Title: Drosophila melanogaster Mcm6 DNA replication licensing factor Mcm6

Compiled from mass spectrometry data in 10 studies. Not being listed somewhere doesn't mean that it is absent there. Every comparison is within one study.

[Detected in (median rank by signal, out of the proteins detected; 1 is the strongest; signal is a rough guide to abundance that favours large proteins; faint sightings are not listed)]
preblastoderm embryo extract  no. 170 of 2500 (1 study)
S2R+ cells  no. 600 of 4200 (1 study)
embryo  no. 500 of 1600 (1 study)
S2 cells (Drosophila melanogaster with Cricket paralysis virus)  no. 520 of 1400 (1 study)
S2 cells  no. 520 of 1400 (1 study)
whole body  no. 2000 of 3100 (1 study)
prepupa  no. 3200 of 6900 (1 study)

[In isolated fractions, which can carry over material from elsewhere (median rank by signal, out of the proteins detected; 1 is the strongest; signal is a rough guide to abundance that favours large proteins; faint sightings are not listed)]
ovarian somatic cells, chromatin  no. 48 of 690 (1 study)
embryo, nucleus  no. 850 of 3600 (1 study)
Kc167 cells, nucleus  no. 950 of 3600 (1 study)

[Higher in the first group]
dissected guts of adult male Drosophila melanogaster | P. entomophila infection (16 h) vs uninfected | 1.7-fold (n=5)
dissected guts of adult female Drosophila melanogaster | P. entomophila infection (16 h) vs uninfected | 1.9-fold (n=5)